## murB (UDP-N-acetylenolpyruvoylglucosamine reductase), Staphylococcus aureus

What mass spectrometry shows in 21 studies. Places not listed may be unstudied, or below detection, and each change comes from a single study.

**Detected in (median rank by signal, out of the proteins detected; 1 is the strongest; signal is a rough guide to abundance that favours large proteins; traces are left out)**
cultured cells | rank 470 of 1300 (20 studies, middle half 360 to 520)

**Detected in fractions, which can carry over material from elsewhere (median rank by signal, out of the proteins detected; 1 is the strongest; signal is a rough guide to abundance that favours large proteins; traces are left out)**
cultured cells, cell surface | rank 54 of 560 (1 study)

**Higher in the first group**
growth in milk vs growth on bovine serum — Staphylococcus aureus JE2 (MRSA) cultures grown on agar — 2.2-fold (n=5)

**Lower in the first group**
6 h vs 3 h of growth — secreted proteins from Staphylococcus aureus USA300 LAC cultures grown in TSB — 2.9-fold (n=4)
16 h vs 3 h of growth — secreted proteins from Staphylococcus aureus USA300 LAC cultures grown in TSB — 2.9-fold (n=4)
growth on bovine serum vs growth on BHI — Staphylococcus aureus JE2 (MRSA) cultures grown on agar — 1.9-fold (n=5)